BGN Biglycan in Macaca mulatta

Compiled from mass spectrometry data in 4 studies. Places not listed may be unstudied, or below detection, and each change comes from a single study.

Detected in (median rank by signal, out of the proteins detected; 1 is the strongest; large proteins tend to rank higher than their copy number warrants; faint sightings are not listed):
aortic arch  no. 17 of 4800 (1 study)
femoral artery  no. 16 of 3500 (1 study)
carotid artery  no. 25 of 4500 (1 study)
femoral vein  no. 28 of 3300 (1 study)
uterus  no. 110 of 4800 (1 study)
lung  no. 130 of 6200 (1 study)
skin of back  no. 140 of 5300 (1 study)
facial skin  no. 150 of 3400 (1 study)
ovary  no. 220 of 4400 (1 study)
seminal plasma  no. 160 of 1600 (1 study)
thyroid gland  no. 320 of 5000 (1 study)
fallopian tube  no. 440 of 6400 (1 study)
adrenal gland  no. 470 of 7100 (1 study)
cecum  no. 530 of 6500 (1 study)
spleen  no. 570 of 6400 (1 study)
ileocecum  no. 680 of 5300 (1 study)
stomach  no. 830 of 6600 (1 study)
kidney  no. 820 of 5900 (1 study)
heart  no. 690 of 3300 (1 study)
liver  no. 1100 of 4900 (1 study)
pituitary gland  no. 1300 of 7200 (1 study)
cerebrospinal fluid  no. 440 of 750 (1 study)
thymus  no. 1400 of 6800 (1 study)
duodenum  no. 1600 of 5900 (1 study)
pancreas  no. 2600 of 5300 (1 study)
frontal pole  no. 2900 of 6000 (1 study)
hippocampus  no. 3300 of 5800 (1 study)
hypothalamus  no. 3600 of 6100 (1 study)

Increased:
elderly (23-27 years) vs juvenile (3 years), in lung of female rhesus macaques: 3.1× (n=4)
elderly (23-27 years) vs juvenile (3 years), in ovary of female rhesus macaques: 5.6× (n=4)

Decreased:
gestation day 110 vs day 85, in albumin-depleted amniotic fluid from pregnant rhesus macaques: 4.6× (n=7)
gestation day 135 vs day 85, in albumin-depleted amniotic fluid from pregnant rhesus macaques: 4.4× (n=7)